Indolepropionylglycine

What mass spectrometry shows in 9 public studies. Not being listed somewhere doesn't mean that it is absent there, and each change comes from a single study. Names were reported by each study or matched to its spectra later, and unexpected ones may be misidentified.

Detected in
urine (Homo sapiens); 3 studies
blood plasma (Homo sapiens); 2 studies
blood plasma (Mus musculus); 2 studies
blood serum (Homo sapiens); 1 study
blood serum (Homo sapiens with Plasmodium falciparum); 1 study
blood plasma (Mus musculus with Plasmodium chabaudi); 1 study
proximal small intestine contents (Mus musculus); 1 study
mid small intestine contents (Mus musculus); 1 study
distal small intestine contents (Mus musculus); 1 study

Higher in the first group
urine of healthy omnivorous adult women; 4-day vegetarian diet vs habitual omnivorous diet: 2× (n=35)

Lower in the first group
plasma of female NZO/HILtJ mice; Plasmodium chabaudi infection vs uninfected: 1.9× (n=10)
plasma of patients with COVID-19; during COVID-19 vs before COVID-19 diagnosis: 1.9× (n=86)
luminal contents of the distal small intestine of C57BL/6 mice; amoxicillin vs vehicle: 2.7× (n=6)
luminal contents of the proximal small intestine of C57BL/6 mice; amoxicillin vs vehicle: 3.2× (n=6)